**Homo sapiens RCOR2 – REST corepressor 2**

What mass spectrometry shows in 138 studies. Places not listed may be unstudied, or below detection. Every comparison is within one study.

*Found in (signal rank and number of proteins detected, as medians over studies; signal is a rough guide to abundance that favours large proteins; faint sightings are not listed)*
- iPSC-derived midbrain progenitor cells; #390 of 6700 (1 study)
- embryonic stem cells; #1400 of 7100 (6 studies, 910 to 2800)
- MAST109 cells; #1600 of 8700 (1 study)
- stem cell-derived cerebral organoids; #1400 of 5600 (1 study)
- neural progenitor cells; #1600 of 7300 (3 studies, 1200 to 1900)
- Mast97 cells; #1800 of 8700 (1 study)
- iPSC-derived cardiomyocytes; #1800 of 8600 (2 studies, 1600 to 2100)
- KCNR cells; #2000 of 8700 (1 study)
- induced pluripotent stem cells; #1900 of 7300 (18 studies, middle half 1600 to 2200)
- double-positive cells; #1800 of 5800 (1 study)
- iPSC-derived neuronal cells; #2100 of 7600 (1 study)
- medulloblastoma; #2100 of 7700 (2 studies, 1700 to 2500)
- iPS cells; #1500 of 3800 (4 studies, 1400 to 4400)
- iPSC-derived cardiac cells; #2100 of 6800 (1 study)
- neurons; #2100 of 5800 (1 study)
- pluripotent stem cells; #2100 of 5600 (1 study)
- medulloblastoma tumor; #2600 of 8300 (1 study)
- NT2-D1 cells; #2000 of 4800 (1 study)
- H9 embryonic stem cells; #1900 of 4600 (1 study)
- pluripotent stem cell-derived neurons; #1800 of 4100 (1 study)
- Merkel cell carcinoma xenograft tumor (Homo sapiens with Mus musculus); #3000 of 11000 (1 study)
- iPSC-derived cardiomyocyte differentiation culture; #2000 of 4400 (1 study)
- neural stem cell spheroids; #1500 of 2600 (1 study)
- neural stem cells; #2800 of 8400 (2 studies, 2700 to 2800)
- cerebral organoids; #2400 of 6100 (6 studies, 1400 to 4500)
- brainstem organoids; #1700 of 3000 (1 study)
- iPSC-derived neurons; #2500 of 6800 (6 studies, 1300 to 4000)
- iPSC-derived podocytes; #1800 of 3400 (1 study)
- iPSC-derived neural cells; #2800 of 8300 (1 study)
- induced neurons; #2800 of 7600 (3 studies, 2300 to 2800)
- SK-N-BE(2) cells; #2600 of 6600 (2 studies)
- embryoid bodies; #2800 of 7200 (1 study)
- hESC-derived organoids; #2800 of 7200 (1 study)
- telencephalic organoids; #2600 of 5900 (1 study)
- iPSC-derived dopaminergic neurons; #3200 of 8800 (1 study)
- PeTa cells; #2200 of 3700 (1 study)
- cancer cell lines; #3200 of 7300 (1 study)
- 2-cell embryo; #2900 of 6100 (1 study)
- WaGa cells (Homo sapiens with Merkel cell polyomavirus); #2400 of 4200 (1 study)
- pancreatic cancer cells; #2400 of 4000 (1 study)
- SK-N-BE(2) cells (Homo sapiens with Human alphaherpesvirus 3); #2900 of 5600 (1 study)
- MKL-1 cells (Homo sapiens with Merkel cell polyomavirus); #2400 of 3900 (1 study)
- cortical organoids; #2500 of 4100 (2 studies, 2300 to 2700)
- SH-SY5Y cells; #3700 of 8100 (8 studies, middle half 3500 to 4000)
- blastocyst; #3300 of 5800 (1 study)
- D283 Med cells; #4300 of 9600 (1 study)
- HAP1 cells; #3700 of 7100 (5 studies, 2200 to 5500)
- Caco-2 cells (Homo sapiens with Severe acute respiratory syndrome coronavirus 2); #3900 of 7400 (1 study)
- Calu-3 cells; #3900 of 7400 (1 study)
- HepG2 cells; #4200 of 8200 (4 studies, 2100 to 5800)
- brain organoids (Homo sapiens with Oropouche virus); #3400 of 5200 (1 study)
- BE(2)-C cells; #4100 of 7400 (1 study)
- A2780 cells; #4100 of 7600 (2 studies, 3800 to 4500)
- giant cell tumor of bone cells; #4000 of 7000 (1 study)
- osteosarcoma cells; #4100 of 7100 (1 study)
- Caco-2 cells; #4300 of 7400 (1 study)
- Calu-3 cells (Homo sapiens with Severe acute respiratory syndrome coronavirus 2); #4400 of 7400 (1 study)
- MCF-7 cells; #4700 of 8200 (2 studies, 4500 to 5000)
- T-ALL cells; #4700 of 7500 (1 study)
- foreskin fibroblasts; #4600 of 7200 (1 study)
- lentoid bodies; #5100 of 8700 (1 study)
- Jurkat cells; #4800 of 7600 (2 studies, 4400 to 5200)
- NB1 cells; #5100 of 8300 (2 studies, 3900 to 6300)
- HCT116 cells; #4600 of 6700 (2 studies)
- bone marrow mesenchymal stem cells; #4800 of 7100 (1 study)
- HEK293 cells; #5400 of 8800 (4 studies, 4200 to 7300)
- MD55A3 cells; #5200 of 7700 (1 study)
- PANC-1 cells; #5500 of 8400 (1 study)
- PSN1 cells; #5900 of 8900 (1 study)

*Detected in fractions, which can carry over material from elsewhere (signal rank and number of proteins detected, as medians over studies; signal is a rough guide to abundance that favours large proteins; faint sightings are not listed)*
- HCT116 cells, nucleus; #770 of 2700 (1 study)

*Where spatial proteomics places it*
- nucleus; NCI-H727 cells, HEK293 cells, iNeurons
- actin cytoskeleton, cytosol (UniProt gives nucleus); HEK293 cells
- nucleosol; MCF7 cells

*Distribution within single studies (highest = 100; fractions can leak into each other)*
- soft tissue cancer cell lines 100, autonomic ganglia cancer cell lines 80, endometrium cancer cell lines 55, bone cancer cell lines 53, down to kidney cancer cell lines 16
- CAL-51 cells 100, MCF7 cells 37, HCC1143 cells 34, HCC38 cells 30, down to MDA-MB-157 cells 17
- HCC1599 cells 100, MDA-MB-468 cells 40, SUM185PE cells 39, HCC1937 cells 27, down to MDA-MB-231 cells 19
- induced pluripotent stem cells 100, embryoid bodies 97, foreskin fibroblasts 41
- induced pluripotent stem cells 100, RKO cells 4, HT-29 cells 3
- embryoid bodies 100, embryonic stem cells 96, foreskin fibroblasts 42
- embryonic stem cells 100, embryoid bodies 46, foreskin fibroblasts 36
- RCH-ACV cells 100, A3 cells 79, Jurkat cells 77, KARPAS-45 cells 77, down to COG-LL-394h cells 14
- induced pluripotent stem cells 100
- fractions of neural stem cells: nucleus 100, whole 29, cytosol 15

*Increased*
- gemcitabine (20 nM, 24 h) vs untreated — human A375 melanoma cells — 1.6-fold (n=3)
- invasive carcinoma vs FOXJ1-negative epithelium — laser-microdissected epithelial cells from human fallopian tube lesions and high-grade serous carcinoma — 2.5-fold (n=6)
- day 4 vs day 0 of neuronal differentiation — H9 human embryonic stem cells differentiating into induced neurons by NGN2 induction — 1.4-fold (n=2)
- day 6 vs day 0 of neuronal differentiation — H9 human embryonic stem cells differentiating into induced neurons by NGN2 induction — 1.5-fold (n=2)
- day 12 vs day 0 of neuronal differentiation — H9 human embryonic stem cells differentiating into induced neurons by NGN2 induction — 1.3-fold (n=2)
- iPSC 201B7 vs parental dermal fibroblasts — human induced pluripotent stem cells 201B7 vs human dermal fibroblasts HDF1388 in culture — 2.1-fold (n=3)
- day 3 of neuronal differentiation vs undifferentiated iPSCs — human KOLF2.1J iPSCs differentiated into neurons in culture — 2-fold (n=5)
- day 1 vs day 0 of doxycycline-induced NGN3 differentiation — human NGN3-inducible iPSC-derived neurons (NGN3m line) differentiated in culture — 1.8-fold (n=3)
- day 3 vs day 0 of doxycycline-induced NGN3 differentiation — human NGN3-inducible iPSC-derived neurons (NGN3m line) differentiated in culture — 2-fold (n=3)
- day 5 vs day 0 of doxycycline-induced NGN3 differentiation — human NGN3-inducible iPSC-derived neurons (NGN3m line) differentiated in culture — 2.1-fold (n=3)
- day 15 of differentiation vs day 0, wild type — human LUHMES cells differentiated towards neurons in culture — 1.8-fold (n=3)
- squamous cell carcinoma vs adenocarcinoma — early-stage non-small cell lung cancer tumours — 1.3-fold (n=32)
- large cell carcinoma vs adenocarcinoma — early-stage non-small cell lung cancer tumours — 1.5-fold (n=22)
- large cell neuroendocrine carcinoma vs adenocarcinoma — early-stage non-small cell lung cancer tumours — 3.6-fold (n=10)
- EZH2 inhibitor vs DMSO — human OCI-Ly18 diffuse large B cell lymphoma cells — quantified only in EZH2 inhibitor (n=4)
- doxycycline-induced EWSR1-FLI1 knockdown vs untreated — human POE Ewing sarcoma cells with doxycycline-inducible EWSR1-FLI1 shRNA — 3-fold (n=3)
- day 18 vs day 0 of neuronal induction, 3D culture — human ReNcell neural stem cells differentiated into neurons — 1.6-fold (n=2)
- SW620 vs SW480 cells — human SW620 colorectal adenocarcinoma cells vs human SW480 colorectal adenocarcinoma cells — 1.8-fold (n=3)
- TA shRNA knockdown vs wild type (10 days) — human WaGa Merkel cell carcinoma cells — 1.6-fold (n=3)

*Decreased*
- SARS-CoV-2 infection (24 h) vs mock — human Calu-3 cells — 1.4-fold (n=3)
- day 70 vs day 0 of differentiation — human cerebral organoids derived from stem cells — 1.7-fold (n=4)
- day 120 vs day 0 of differentiation — human cerebral organoids derived from stem cells — 1.8-fold (n=4)
- differentiated cells vs stem cells — differentiated epithelial cells of human colon organoids grown in vitro vs stem cells of human colon organoids grown in vitro — 2.2-fold (n=3)
- cortical organoids (IDMA medium) vs undifferentiated iPSCs — 10-week cortical organoids differentiated from human induced pluripotent stem cells vs human induced pluripotent stem cells (UCLiOO017-A-1 line) — 8.9-fold (n=3)
- cortical organoids (BrainPhys medium) vs undifferentiated iPSCs — 10-week cortical organoids differentiated from human induced pluripotent stem cells vs human induced pluripotent stem cells (UCLiOO017-A-1 line) — 14-fold (n=3)
- covalent PIN1 inhibitor CL41 vs DMSO — cultured human cells — 2-fold (n=2)
- covalent PIN1 inhibitor CL71 vs DMSO — cultured human cells — 1.8-fold (n=2)
- covalent PIN1 inhibitor CL74 vs DMSO — cultured human cells — 1.4-fold (n=2)
- embryoid body differentiation vs undifferentiated stem cells — embryoid bodies differentiated from human HS980 embryonic stem cells vs human HS980 embryonic stem cells — 2.2-fold (n=3)
- YRDC knockdown vs control knockdown, both in high threonine medium — human GSC456 glioblastoma stem cells — 1.8-fold (n=4)
- chronic heat stress 39 °C for 1 day vs 37 °C, Hsp90α knockout — human HEK293T cells — 1.6-fold (n=3)
- chronic heat stress 39 °C for 4 days vs 37 °C, Hsp90α knockout — human HEK293T cells — 2-fold (n=3)
- chronic heat stress 39 °C for 4 days vs 37 °C, Hsp90β knockout — human HEK293T cells — 1.7-fold (n=3)
- induced hepatocytes vs iPSCs, both control — induced hepatocytes differentiated from human iPSCs in culture vs human induced pluripotent stem cells — 3.9-fold (n=5)
- Ngn2-induced neurons (18 days) vs hiPSCs — human hiPSC-derived Ngn2-induced neurons vs human hiPSCs — 2.2-fold (n=2)
- 9 days of differentiation vs undifferentiated iPSCs — human iPSC-derived NGN2-induced glial-free excitatory neurons (igNeurons) differentiated from iPSCs — 1.7-fold (n=3)
- day 15 vs day 9 of differentiation — human iPSC-derived NGN2-induced glial-free excitatory neurons (igNeurons) differentiated from iPSCs — 1.6-fold (n=3)
- day 40 neurons vs undifferentiated iPSCs — human iPSC-derived NGN2-induced glial-free excitatory neurons (igNeurons) differentiated from iPSCs — quantified only in iPSC day 0 (n=3)
- day 7 of neuronal induction vs undifferentiated iPSCs — human iPSC-derived cells carrying doxycycline-inducible NGN2, cultured feeder-free — 1.6-fold (n=3)
- day 14 of neuronal induction vs undifferentiated iPSCs — human iPSC-derived cells carrying doxycycline-inducible NGN2, cultured feeder-free — 1.6-fold (n=3)
- day 60 vs day 5 of maturation, wild type — human iPSC-derived cardiomyocytes — 7.4-fold (n=3)
- day 60 vs day 5 of maturation, cTnC D65A mutant — human iPSC-derived cardiomyocytes — 7.3-fold (n=3)
- iPSC-derived endothelial cells (day 21) vs undifferentiated iPSCs — human iPSC-derived endothelial cells vs human induced pluripotent stem cells — quantified only in iPSC (n=3)
- day 17 of differentiation vs day 0 — human induced pluripotent stem cells differentiated into keratinocytes in culture — 14-fold (n=5)
- day 14 of neuronal differentiation vs undifferentiated iPSCs — human KOLF2.1J iPSCs differentiated into neurons in culture — 1.6-fold (n=5)
- day 21 of neuronal differentiation vs undifferentiated iPSCs — human KOLF2.1J iPSCs differentiated into neurons in culture — 1.9-fold (n=5)
- day 28 of neuronal differentiation vs undifferentiated iPSCs — human KOLF2.1J iPSCs differentiated into neurons in culture — 2.8-fold (n=5)
- day 7 of differentiation vs day 0 iPSCs — human Ff-I01 iPSCs differentiated into hepatocyte-like cells in 2D culture — 2.1-fold (n=3)
- day 9 of differentiation vs day 0 iPSCs — human Ff-I01 iPSCs differentiated into hepatocyte-like cells in 2D culture — 3.3-fold (n=3)
- day 11 of differentiation vs day 0 iPSCs — human Ff-I01 iPSCs differentiated into hepatocyte-like cells in 2D culture — 4-fold (n=3)
- day 13 of differentiation vs day 0 iPSCs — human Ff-I01 iPSCs differentiated into hepatocyte-like cells in 2D culture — 11-fold (n=3); this study has 2 more such comparisons
- day 59 duct-like organoids vs day 13 pancreatic progenitors — pancreatic cells differentiated in vitro from human embryonic stem cell line HUES8 — 2.6-fold (n=3)
- day 8 vs day 0 of neuronal induction, 2D culture — human ReNcell neural stem cells differentiated into neurons — 1.6-fold (n=2)
- day 18 vs day 0 of neuronal induction, 2D culture — human ReNcell neural stem cells differentiated into neurons — 2-fold (n=2)
- retinoic acid (7 days) vs vehicle — human SH-SY5Y neuroblastoma cells — quantified only in vehicle 7 d (n=3)
- differentiated vs undifferentiated, wild type — human SH-SY5Y neuroblastoma cells — 1.9-fold (n=3)
- heterozygous USP7 knockout vs wild type, undifferentiated — human SH-SY5Y neuroblastoma cells — 3.6-fold (n=3)
- FT671 vs DMSO, undifferentiated — human SH-SY5Y neuroblastoma cells — 2.3-fold (n=3)
- differentiation for 10 days vs undifferentiated, wild type — human SH-SY5Y neuroblastoma cells — quantified only in WT undifferentiated (n=3)
- temozolomide for 6 days vs untreated — human U251 glioblastoma cells under continuous temozolomide treatment — 1.6-fold (n=5)
- temozolomide for 21 days vs untreated — human U251 glioblastoma cells under continuous temozolomide treatment — 2-fold (n=5)
- etoposide-resistant WERI-ETOR vs parental WERI-RB1 — human WERI-RB1 retinoblastoma cells — 1.6-fold (n=5)

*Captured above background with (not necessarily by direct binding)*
- HDAC1-FLAG pull-down vs control pull-down — anti-FLAG pull-downs from human HAP1 cells — 57-fold (n=3)
- GSE1-V5 pull-down vs untagged control pull-down, both etoposide-treated — anti-V5 pull-downs from human HAP1 cells — 6.9-fold (n=3)
- BirA*-LSD1 pull-down vs BirA*-NLS — streptavidin pull-downs from human HEK293T cells transiently expressing BirA* fusion proteins — quantified only in LSD1 bait (n=3)
- HDAC1-BirA* pull-down vs BirA*-NLS — streptavidin pull-downs from human HEK293T cells transiently expressing BirA* fusion proteins — quantified only in HDAC1 bait (n=3)
- BirA*-PHF21A pull-down vs BirA*-NLS — streptavidin pull-downs from human HEK293T cells transiently expressing BirA* fusion proteins — quantified only in PHF21A bait (n=3)
- anti-G9a pull-down vs control IgG pull-down — immunoprecipitates from human induced pluripotent stem cells — quantified only in G9a IP (n=3, technical repeats)
- GFP-LSD1 pull-down vs control pull-down — anti-GFP pull-downs from nuclear extracts of human K562 cells — quantified only in GFP-LSD1 (n=3)
- HA-NPHP4 S862N pull-down vs HA-GFP alone — anti-HA pull-downs from human SK-N-BE2 neuroblastoma cells expressing HA-tagged proteins — quantified only in NPHP4 S862N (n=4)

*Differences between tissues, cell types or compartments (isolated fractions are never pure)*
- fibroblasts vs iPSCs — Homo sapiens — 2.2-fold lower (n=3)
- foreskin fibroblasts vs H9 embryonic stem cells — Homo sapiens — 2.3-fold lower (n=3)
- foreskin fibroblasts vs HS980 embryonic stem cells — Homo sapiens — 2.8-fold lower (n=3)
- nuclear fraction vs cytoplasmic fraction — Homo sapiens HEK293F cells — quantified only in nucleus input (n=4)
- HT-29 cells vs iPSCs — Homo sapiens — 35-fold lower (n=3)
- HUVECs vs iPSCs — Homo sapiens — quantified only in iPSC (n=3)
- hiPS cells vs HEK293 cells, both carrying inducible KRAB-dCas9 — Homo sapiens — 34-fold higher (n=3)
- neurites vs somata, wild-type ZNF804A — Homo sapiens iPSC-derived cortical neurons — 2.1-fold lower (n=5)
- nucleus vs whole cell input — human neural stem cells — 3.4-fold higher (n=4)
- nucleus vs cytosol — human neural stem cells — 6.7-fold higher (n=4)
- hSYN1::dTomato+ neurons vs SOX2::EGFP+ progenitors at day 40 — Homo sapiens — 1.3-fold lower (n=3)
- hSYN1::dTomato+ neurons vs SOX2::EGFP+ progenitors at day 60 — Homo sapiens — 1.5-fold lower (n=3)
- RKO cells vs iPSCs — Homo sapiens — 23-fold lower (n=3)